## Chaperone protein dnaJ A6, chloroplastic (DJA6), Arabidopsis thaliana [Q9SJZ7]

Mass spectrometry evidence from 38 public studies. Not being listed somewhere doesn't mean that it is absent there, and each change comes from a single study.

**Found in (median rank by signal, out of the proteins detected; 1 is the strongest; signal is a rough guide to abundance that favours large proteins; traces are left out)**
  seedling [rank 1700 of 4700 (15 studies, middle half 1400 to 2400)]
  cell suspension culture [rank 1700 of 4800 (1 study)]
  leaf [rank 1500 of 3200 (5 studies, 910 to 1900)]
  shoot [rank 1900 of 5200 (4 studies, 1300 to 2500)]
  rosette [rank 1900 of 4600 (2 studies, 1800 to 1900)]
  seedling (Arabidopsis thaliana with Actinacidiphila bryophytorum) [rank 1400 of 2400 (1 study)]
  seedling (Arabidopsis thaliana with Actinacidiphila cocklensis) [rank 1500 of 2400 (1 study)]
  mature pollen [rank 2000 of 3700 (1 study)]
  whole plant [rank 2700 of 4600 (5 studies, 2200 to 4000)]
  seed [rank 3400 of 7800 (1 study)]
  leaf epidermis (Arabidopsis thaliana with Fusarium graminearum) [rank 2400 of 3600 (1 study)]
  leaf epidermis [rank 2500 of 3700 (1 study)]
  root [rank 3900 of 7300 (2 studies, 3200 to 4500)]

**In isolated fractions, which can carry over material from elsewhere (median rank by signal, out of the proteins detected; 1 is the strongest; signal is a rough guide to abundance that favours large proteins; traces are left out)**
  shoot, thylakoids [rank 470 of 2600 (1 study)]
  leaf, chloroplasts [rank 350 of 1400 (1 study)]
  chloroplasts [rank 930 of 3700 (1 study)]

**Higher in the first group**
  imbibed (48 h) vs after-ripened seeds, monosomal fraction — seeds of Arabidopsis thaliana accession Col-0 — 3.3-fold (n=3)
  imbibed (48 h) vs freshly harvested seeds, polysomal fraction — seeds of Arabidopsis thaliana accession Col-0 — 5.7-fold (n=3)
  12 h white light vs 0 h (etiolated) — whole seedlings of Arabidopsis thaliana Col-0 grown 3 days in the dark — 2-fold (n=3)
  24 h white light vs 0 h (etiolated) — whole seedlings of Arabidopsis thaliana Col-0 grown 3 days in the dark — 2.8-fold (n=3)
  48 h white light vs 0 h (etiolated) — whole seedlings of Arabidopsis thaliana Col-0 grown 3 days in the dark — 3.8-fold (n=3)
  72 h white light vs 0 h (etiolated) — whole seedlings of Arabidopsis thaliana Col-0 grown 3 days in the dark — 4.7-fold (n=3)
  96 h white light vs 0 h (etiolated) — whole seedlings of Arabidopsis thaliana Col-0 grown 3 days in the dark — 5.1-fold (n=3)

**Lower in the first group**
  Cvi-0 vs Col-0, imbibed seeds, monosomal fraction — seeds of Arabidopsis thaliana accession Cvi-0 vs seeds of Arabidopsis thaliana accession Col-0 — 6.7-fold (n=3)
  Cvi-0 vs Col-0, imbibed seeds, polysomal fraction — seeds of Arabidopsis thaliana accession Cvi-0 vs seeds of Arabidopsis thaliana accession Col-0 — 4.4-fold (n=3)
  carbon starvation vs control with carbon — Arabidopsis thaliana Col-0 plants — 2.1-fold (n=4)
  nitrogen starvation vs control with nitrogen — Arabidopsis thaliana Col-0 plants — 4.8-fold (n=4)
  carbon starvation vs control with carbon, in atg5 knockout — Arabidopsis thaliana plants — 8.4-fold (n=4)
  nitrogen starvation vs control with nitrogen, in atg5 knockout — Arabidopsis thaliana plants — 5-fold (n=4); this study has 2 more such comparisons

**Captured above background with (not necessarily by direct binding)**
  YFP-PAD4 pull-down vs YFP alone — GFP-trap pull-downs from rosette leaves of Arabidopsis thaliana 6 h after Pf0-1 avrRps4 infiltration — quantified only in PAD4 WT (n=4)